## Mus musculus Bcar1 – Breast cancer anti-estrogen resistance protein 1

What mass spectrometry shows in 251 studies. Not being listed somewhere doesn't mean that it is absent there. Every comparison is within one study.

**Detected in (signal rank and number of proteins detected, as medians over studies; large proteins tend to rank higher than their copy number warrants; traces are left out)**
• quadriceps muscle: rank 500 of 4000 (1 study)
• E0771 cells: rank 1200 of 6000 (1 study)
• KPK cells: rank 1100 of 3700 (1 study)
• glomeruli: rank 1900 of 9700 (1 study)
• podocytes: rank 1700 of 7400 (1 study)
• small intestine: rank 1500 of 6000 (2 studies, 950 to 2100)
• ML-1 cells: rank 1700 of 7000 (1 study)
• cardiac endothelial cells: rank 990 of 2100 (1 study)
• kidney glomerulus: rank 2100 of 8800 (1 study)
• iKras PDAC cells: rank 1700 of 5100 (1 study)
• muscle stem cells: rank 2000 of 6900 (1 study)
• hepatoma cells: rank 2200 of 8600 (1 study)
• liver endothelial cells: rank 1500 of 4100 (1 study)
• kidney medullary cells: rank 1600 of 4200 (1 study)
• retinal progenitor cells: rank 1700 of 4700 (1 study)
• MPC3 cells: rank 1300 of 2500 (1 study)
• cortex: rank 2100 of 6700 (1 study)
• NCU10K cells: rank 1500 of 3600 (1 study)
• embryo head: rank 2200 of 7400 (1 study)
• AML12 cells: rank 2100 of 5800 (2 studies, 1800 to 2300)
• pericytes: rank 1900 of 5000 (1 study)
• muscle satellite cells: rank 1500 of 2700 (1 study)
• bEnd.3 cells: rank 2100 of 5300 (2 studies, 2000 to 2200)
• thalamus: rank 2700 of 8800 (1 study)
• cerebellum: rank 2300 of 6000 (7 studies, 1400 to 3300)
• Pfa1 cells: rank 1900 of 4100 (1 study)
• B16-F10 cells: rank 2500 of 7400 (1 study)
• lens: rank 1700 of 3100 (2 studies, 1500 to 1800)
• hepatocytes: rank 2700 of 7700 (2 studies, 1000 to 4300)
• pancreatic cancer organoids: rank 2200 of 5100 (1 study)
• granulosa cells: rank 1800 of 3200 (1 study)
• embryonic cerebral cortex: rank 2500 of 6200 (2 studies, 2300 to 2600)
• MH22a cells: rank 2500 of 6300 (1 study)
• midbrain: rank 2200 of 5100 (1 study)
• Hepa 1-6 cells: rank 2800 of 7800 (1 study)
• small cell lung cancer cells: rank 2400 of 5700 (1 study)
• KP-1 cells: rank 1900 of 3600 (1 study)
• primary myoblasts: rank 2300 of 5000 (2 studies, 1700 to 2800)
• brain endothelial cells: rank 2100 of 4300 (3 studies, 860 to 3800)
• intestine: rank 2800 of 7600 (3 studies, 2300 to 3300)
• C2C12 cells: rank 2500 of 6100 (2 studies, 1700 to 3300)
• neocortex: rank 2300 of 5100 (1 study)
• full-grown oocytes: rank 2100 of 4200 (1 study)
• MIN6 cells: rank 3000 of 8300 (1 study)
• glomerulus: rank 2600 of 6100 (3 studies, 1800 to 2900)
• colon epithelial cells: rank 2800 of 6800 (3 studies, 920 to 3100)
• mesangial cells: rank 2000 of 3500 (1 study)
• lung adenocarcinoma cells: rank 2600 of 5500 (1 study)
• striatum: rank 2800 of 6500 (5 studies, 2300 to 4400)
• mIMCD3 cells: rank 2600 of 5400 (1 study)
• fibroblasts: rank 3200 of 7900 (1 study)
• embryonic fibroblasts: rank 2800 of 6400 (17 studies, middle half 2400 to 2900)
• mini-oocytes: rank 2800 of 6000 (1 study)
• cultured hippocampal neurons: rank 2400 of 4400 (1 study)
• late 2-cell embryo: rank 2700 of 5200 (2 studies, 2000 to 3400)
• hippocampal neurons: rank 3200 of 7300 (2 studies, 2700 to 3700)
• cardiomyocytes: rank 2800 of 5500 (1 study)
• gastruloids: rank 2800 of 5500 (1 study)
• prefrontal cortex: rank 3000 of 6300 (2 studies, 2800 to 3300)
• large intestine: rank 3300 of 7300 (1 study)
• embryonic stem cells: rank 2800 of 5100 (14 studies, middle half 2400 to 3200)
• somites: rank 3400 of 7500 (1 study)
• cortical neurons: rank 3400 of 7700 (2 studies, 3000 to 3900)
• primary neurons: rank 3700 of 9200 (1 study)
• tenocytes: rank 3100 of 6200 (1 study)
• head: rank 3000 of 5800 (1 study)
• MII oocytes: rank 2900 of 5200 (2 studies, 2200 to 3500)
• forebrain: rank 3500 of 7600 (1 study)
• posterior presomitic mesoderm: rank 3500 of 7400 (1 study)
• gonadal adipose tissue: rank 3300 of 6400 (1 study)
• NIH-3T3 cells: rank 3400 of 6800 (3 studies, 2600 to 4300)
• hippocampus: rank 3100 of 5800 (17 studies, middle half 2100 to 3700)
• dentate gyrus: rank 2800 of 4700 (1 study)
• brain: rank 3200 of 6000 (26 studies, middle half 2700 to 3600)
• cortical astrocytes: rank 3400 of 6500 (1 study)
• cerebral cortex: rank 3500 of 6900 (6 studies, 2300 to 4100)
• LM3 cells: rank 3200 of 5800 (1 study)
• anterior presomitic mesoderm: rank 3700 of 7500 (1 study)
• Neuro-2a cells: rank 3600 of 7200 (2 studies, 3000 to 4300)
• embryo: rank 3200 of 5400 (2 studies, 3100 to 3200)
• glomerular endothelial cells: rank 2700 of 4000 (1 study)
• NSC-34 cells: rank 3400 of 6300 (1 study)
• kidney: rank 3600 of 6700 (10 studies, middle half 3000 to 4300)
• Paneth cells: rank 3000 of 4600 (1 study)
• astrocytes: rank 3600 of 6800 (2 studies, 3500 to 3800)
• liver: rank 3700 of 6900 (18 studies, middle half 3200 to 4600)
• thoracic aorta: rank 4000 of 7900 (1 study)
• pancreatic islets: rank 4100 of 8500 (2 studies, 4000 to 4200)
• lung fibroblasts: rank 3800 of 7100 (1 study)
• cortical neurons (Mus musculus with West Nile virus): rank 3200 of 4800 (1 study)
• neuroblastoma tumor: rank 4200 of 8200 (2 studies, 3900 to 4400)
• liver sinusoidal endothelial cells: rank 3700 of 6500 (1 study)
• lung: rank 3800 of 6800 (10 studies, middle half 3500 to 4300)
• subcutaneous white adipose tissue: rank 3900 of 7100 (2 studies, 3800 to 4000)
• hypothalamus: rank 3700 of 6300 (5 studies, 2700 to 4300)
• visceral adipose tissue: rank 4400 of 8700 (1 study)
• Paneth cells (Mus musculus with Salmonella enterica): rank 3200 of 4600 (1 study)
• subcutaneous adipose tissue: rank 4400 of 8700 (1 study)
• epididymal white adipose tissue: rank 3900 of 6700 (2 studies, 3800 to 4000)
• MEF cells: rank 3400 of 5100 (1 study)
• spinal cord neural stem cells: rank 3500 of 5400 (1 study)
• ileum: rank 3700 of 6100 (1 study)
• retina: rank 3700 of 6100 (5 studies, 2500 to 4800)
• CGR8 cells: rank 3700 of 6000 (1 study)
• primary hepatocytes: rank 3400 of 4900 (2 studies, 3300 to 3400)
• kidney tubules: rank 3900 of 6100 (2 studies, 3400 to 4400)
• testis: rank 4800 of 8400 (3 studies, 4700 to 5600)
• spleen: rank 4200 of 6600 (1 study)
• ovary: rank 4700 of 7900 (1 study)
• brown adipose tissue: rank 4700 of 7900 (1 study)
• spermatogonia: rank 4600 of 7300 (1 study)
• colon: rank 5100 of 8800 (3 studies, 4600 to 6200)
• CD8+ T cells: rank 4800 of 7700 (1 study)
• cardiac outflow tract: rank 4400 of 6200 (1 study)
• pancreatic cancer cells: rank 4700 of 7100 (1 study)
• intestinal epithelial cells: rank 5100 of 7300 (1 study)
• stomach: rank 5200 of 7700 (3 studies, 4100 to 5300)

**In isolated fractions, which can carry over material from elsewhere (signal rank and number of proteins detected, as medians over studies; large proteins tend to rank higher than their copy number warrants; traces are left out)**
• C2C12 cells, cytoplasm: rank 1300 of 6900 (1 study)
• cerebral cortex, synaptoneurosomes: rank 2500 of 8600 (1 study)

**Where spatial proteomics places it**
• cytoplasm: liver

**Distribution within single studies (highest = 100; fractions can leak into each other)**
• cerebellum 100, hippocampus 51, cerebral cortex 43
• small intestine 100, brain 75, kidney 69, large intestine 61, down to bone marrow 35
• fractions of neural stem cells: cytosol 100, whole 92, nucleus 37
• fractions of 4T1 cells: blebbisomes 100, small extracellular vesicles 74, motile vesicles 46, large extracellular vesicles 31, down to 2800 g pellet 13

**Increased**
• membrane fraction of bone marrow cells from INR leukemic mice co-cultured with bone marrow endothelial cells; Compound 27 Elovl1 inhibitor (7 days) vs vehicle: 2.1-fold (n=3)
• interscapular brown adipose tissue of mice; high-fat diet vs normal chow diet: 1.3-fold (n=4)
• activated CD8+ T cells isolated from spleen and lymph nodes of mice; D-alpha-hydroxybutyrate vs control: quantified only in DAHB (n=3)
• cultured mouse cells with wild-type ZNG1; Beng50 vs untreated, wild-type cells: 1.6-fold (n=4)
• immortalized mouse embryonic fibroblasts; Clpp knockout vs control, both with non-targeting siRNA: 1.6-fold (n=3)
• mouse embryonic stem cells (E14TG2a) differentiated towards epiblast-like cells; 24 h of epiblast-like cell induction vs untreated: 46-fold (n=4)
• mouse embryonic stem cells (E14TG2a) differentiated towards epiblast-like cells; 48 h of epiblast-like cell induction vs untreated: 51-fold (n=4)
• mouse embryonic stem cells (E14TG2a) differentiated towards epiblast-like cells; 72 h of epiblast-like cell induction vs untreated: 54-fold (n=4)
• mouse E14Tg2a embryonic stem cells; serum/LIF steady state vs 2iL ground state: 7.9-fold (n=3)
• mouse E14Tg2a embryonic stem cells; epiblast-like stem cells (72 h) vs 2iL ground state: 13-fold (n=3)
• mouse E14Tg2a embryonic stem cells; 2iL to serum/LIF for 1 day vs 2iL: 11-fold (n=3)
• mouse E14Tg2a embryonic stem cells; 2iL to serum/LIF for 3 days vs 2iL: 8.8-fold (n=3)
• mouse E14Tg2a embryonic stem cells; 2iL to serum/LIF for 7 days vs 2iL: 9-fold (n=3)
• epiblast-like cells differentiated for 48 h from mouse J1 embryonic stem cells vs naive mouse J1 embryonic stem cells cultured in 2i/LIF; epiblast-like cells (48 h differentiation) vs naive embryonic stem cells, both wild type: 4.5-fold (n=3)
• mouse embryonic stem cell-derived gastruloids; 48 h vs 0 h: 6.9-fold (n=3)
• ileum of mice; treated vs untreated: 1.6-fold (n=8)
• intestinal epithelial cells isolated from the colon of mice; wild-type Citrobacter rodentium infection vs uninfected: 1.6-fold (n=2)
• kidney of male mice; ischemia-reperfusion injury vs sham, both on control diet: 1.7-fold (n=3)
• mouse kidney medullary (KM) cells; ethanol vs untreated, in wild-type cells: 2.1-fold (n=3)
• mouse kidney medullary (KM) cells; ethanol vs untreated, in Bbs4 knockout cells: 1.9-fold (n=3)
• quiescent primary lung fibroblasts from mice, grown to confluence in culture; 32 °C vs 37 °C, both in 350 mOsm/l medium: 1.8-fold (n=2)
• mouse MBEC4 brain microvascular endothelial cells; low arginine vs normal arginine medium, both with DMSO: 1.5-fold (n=3)
• mouse MBEC4 brain microvascular endothelial cells; low arginine vs normal arginine medium, both with GCN2iB: 2.2-fold (n=3)
• mouse embryonic fibroblast (MEF) cells; osmotic stress (sucrose 450 mosm/L, 24 h) vs control medium, both Bpgm knockdown: 1.8-fold (n=5)
• NIH 3T3 mouse fibroblasts embedded in 3D collagen type I matrices; anoxia vs normoxia, both in stiff collagen matrix: 5.9-fold (n=3)
• oocytes isolated from mouse ovaries; postnatal day 5 vs day 2: 1.6-fold (n=6)
• pancreas of mice; cerulein-induced acute pancreatitis vs sham: 1.7-fold (n=6)
• sciatic nerve of 4-week-old male mice; spared nerve injury vs sham surgery, 7 days after: 1.6-fold (n=6)
• subcutaneous white adipose tissue of adult male C57BL/6 mice; high-fat diet vs control diet: 1.8-fold (n=6)
• subcutaneous white adipose tissue of adult male C57BL/6 mice; high-fat diet in low responders vs control diet: 2.1-fold (n=5)

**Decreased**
• mouse embryonic fibroblasts and early iPSC colonies during reprogramming with Yamanaka factors; CYLD-deficient vs wild-type, day 4 of reprogramming: 2.2-fold (n=3)
• immortalized mouse embryonic fibroblasts; Lonp1 siRNA knockdown vs non-targeting siRNA, both in Clpp knockout cells: 1.6-fold (n=3)
• 46C mouse embryonic stem cells; 2i + LIF medium vs serum + LIF medium: 2.3-fold (n=2)

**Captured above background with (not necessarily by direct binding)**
• streptavidin pull-downs of biotinylated proteins from cortex of adult mice with astrocyte-specific AAV expression; astrocyte TurboID pull-down vs tdTomato control pull-down, both PBS-injected: 2.8-fold (n=3)
• streptavidin pull-downs of biotinylated proteins from cortex of adult mice with astrocyte-specific AAV expression; astrocyte TurboID pull-down vs tdTomato control pull-down, both LPS-injected: 4.1-fold (n=3)
• anti-HA pull-downs from HA-Dicer mouse embryonic stem cells vs anti-IgG pull-downs from HA-Dicer mouse embryonic stem cells; HA-Dicer pull-down vs IgG control pull-down: 40-fold (n=2)
• biotinylated proteins captured from hippocampal CA1 pyramidal neurons of mice; Homer1 intrabody-TurboID vs control TurboID: 4.7-fold (n=4)
• streptavidin pull-downs of TurboID-biotinylated proteins from hippocampus-cortex of adult C57BL/6J mice expressing TurboID in neurons after 5 days of biotin in drinking water; BIN1 isoform 1-TurboID vs cytosolic TurboID proximity labeling: 2.1-fold (n=9)
• streptavidin pull-downs of biotinylated proteins from mouse im-PSC-C2 pancreatic fibroblasts; BirA*-FAK proximity labelling vs BirA* control: quantified only in FAK bait (n=3)
• streptavidin pull-downs of biotinylated proteins from mouse im-PSC-C2 pancreatic fibroblasts; BirA*-LPP proximity labelling vs BirA* alone: quantified only in LPP bait (n=3)
• streptavidin pull-downs of biotinylated proteins from mouse im-PSC-C2 pancreatic fibroblasts; BirA*-p130Cas proximity labelling vs BirA* alone: quantified only in p130Cas bait (n=3)
• streptavidin pull-downs from striatum of adult mice with APEX2 expressed in dopaminergic neurons; APEX2 labeling vs APEX2-negative control: quantified only in Str APEX2 (n=4)
• streptavidin pull-downs of APEX2-biotinylated proteins from the striatum of adult mice with Anxa1-Cre-targeted dopamine axons; Anxa1-Cre APEX2 pull-down vs Cre-negative control, Lrrk2 G2019S vehicle: quantified only in G2019S vehicle (n=3)

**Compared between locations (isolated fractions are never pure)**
• Mus musculus; cerebellum vs frontal cortex: 1.6-fold higher (n=8)
• Mus musculus; dorsal spinal cord vs dorsal root ganglia: 2.8-fold higher (n=6)
• Mus musculus nuclear extract; kidney vs liver, ZT4: 1.6-fold higher (n=3)
• Mus musculus nuclear extract; kidney vs liver, ZT10: 1.7-fold higher (n=3)
• Mus musculus; liver vs brain: 1.5-fold lower (n=2)
• Mus musculus nuclear extract; lung vs liver, ZT10: 2-fold higher (n=3)
• Mus musculus; mesangial cells vs endothelial cells: 1.7-fold higher (n=5)
• mouse neural stem cells; nucleus vs whole cell input: 2.3-fold lower (n=4)
• mouse neural stem cells; nucleus vs cytosol: 2.6-fold lower (n=4)

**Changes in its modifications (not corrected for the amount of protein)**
• S143 phosphorylation (Q61140): mouse 3T3-L1 adipocytes differentiated in culture; insulin (100 nM, 10 min) vs no insulin, in control cells: quantified only in control insulin (n=6)
• S143 phosphorylation (Q61140): mouse 3T3-L1 adipocytes differentiated in culture; insulin (100 nM, 10 min) vs no insulin, in MPQ-treated cells: quantified only in MPQ insulin (n=4)
• S143 phosphorylation (Q61140): mouse 3T3-L1 adipocytes differentiated in culture; antimycin A vs untreated, both insulin-stimulated: 2.1-fold lower (n=4)
• S143 phosphorylation (Q61140): mouse embryonic stem cells (E14TG2a) differentiated towards epiblast-like cells; 24 h of epiblast-like cell induction vs untreated: 5.9-fold higher (n=4)
• S143 phosphorylation (Q61140): mouse embryonic stem cells (E14TG2a) differentiated towards epiblast-like cells; 72 h of epiblast-like cell induction vs untreated: 3.1-fold higher (n=4)
• S432 phosphorylation (Q61140): mouse embryonic stem cells (E14TG2a) differentiated towards epiblast-like cells; 24 h of epiblast-like cell induction vs untreated: 7-fold higher (n=4)
• S432 phosphorylation (Q61140): mouse embryonic stem cells (E14TG2a) differentiated towards epiblast-like cells; 72 h of epiblast-like cell induction vs untreated: 9.9-fold higher (n=4)
• S432 phosphorylation (Q61140): mouse NMuMG mammary epithelial cells stably expressing the indicated construct; Fgfr2 lacking exon 18 overexpression vs GFP: 1.6-fold lower (n=4)
• S432 phosphorylation (Q61140): mouse NMuMG mammary epithelial cells stably expressing the indicated construct; Fgfr2 lacking exon 18 vs full-length Fgfr2: 1.5-fold lower (n=4)
• S438 phosphorylation (Q61140): mouse embryonic stem cells (E14TG2a) differentiated towards epiblast-like cells; 24 h of epiblast-like cell induction vs untreated: 7-fold higher (n=4)
• S643 phosphorylation (Q61140): mouse 3T3-L1 adipocytes differentiated in culture; chronic insulin vs untreated, both insulin-stimulated: 1.5-fold higher (n=4)
• S643 phosphorylation (Q61140): mouse 3T3-L1 adipocytes differentiated in culture; dexamethasone vs untreated, both insulin-stimulated: 3.7-fold lower (n=4)
• S643 phosphorylation (Q61140): mouse 3T3-L1 adipocytes differentiated in culture; dexamethasone vs untreated, both unstimulated: 2.4-fold lower (n=4)
• S643 phosphorylation (Q61140): quiescent primary lung fibroblasts from mice, grown to confluence in culture; 32 °C vs 37 °C, both in 350 mOsm/l medium: 2.6-fold higher (n=2)
• Y132 phosphotyrosine (Q61140): mouse NMuMG mammary epithelial cells stably expressing the indicated construct; Fgfr2 lacking exon 18 vs full-length Fgfr2: 4.4-fold lower (n=3)
• Y228 phosphotyrosine (Q61140): mouse NMuMG mammary epithelial cells stably expressing the indicated construct; Fgfr2 lacking exon 18 vs full-length Fgfr2: 5.1-fold lower (n=3)
• Y238 phosphotyrosine (Q61140): mouse NMuMG mammary epithelial cells stably expressing the indicated construct; Fgfr2 lacking exon 18 vs full-length Fgfr2: 6.8-fold lower (n=3)
• Y253 phosphotyrosine (Q61140): mouse NMuMG mammary epithelial cells stably expressing the indicated construct; Fgfr2 lacking exon 18 vs full-length Fgfr2: 11-fold lower (n=3)
• Y271 phosphotyrosine (Q61140): mouse NMuMG mammary epithelial cells stably expressing the indicated construct; Fgfr2 lacking exon 18 vs full-length Fgfr2: quantified only in Fgfr2-FL (n=3)
• Y291 phosphotyrosine (Q61140): mouse NMuMG mammary epithelial cells stably expressing the indicated construct; Fgfr2 lacking exon 18 vs full-length Fgfr2: 10-fold lower (n=3)
• Y310 phosphotyrosine (Q61140): mouse NMuMG mammary epithelial cells stably expressing the indicated construct; Fgfr2 lacking exon 18 vs full-length Fgfr2: 7.3-fold lower (n=3)
• Y331 phosphotyrosine (Q61140): mouse NMuMG mammary epithelial cells stably expressing the indicated construct; Fgfr2 lacking exon 18 vs full-length Fgfr2: quantified only in Fgfr2-FL (n=3)
• Y366 phosphotyrosine (Q61140): mouse NMuMG mammary epithelial cells stably expressing the indicated construct; Fgfr2 lacking exon 18 vs full-length Fgfr2: 4.8-fold lower (n=3)
• Y376 phosphotyrosine (Q61140): mouse NMuMG mammary epithelial cells stably expressing the indicated construct; Fgfr2 lacking exon 18 vs full-length Fgfr2: 4.3-fold lower (n=3)
• Y391 phosphotyrosine (Q61140): mouse NMuMG mammary epithelial cells stably expressing the indicated construct; Fgfr2 lacking exon 18 vs full-length Fgfr2: 9.7-fold lower (n=3)
• Y414 phosphotyrosine (Q61140): mouse NMuMG mammary epithelial cells stably expressing the indicated construct; Fgfr2 lacking exon 18 vs full-length Fgfr2: 5.6-fold lower (n=3)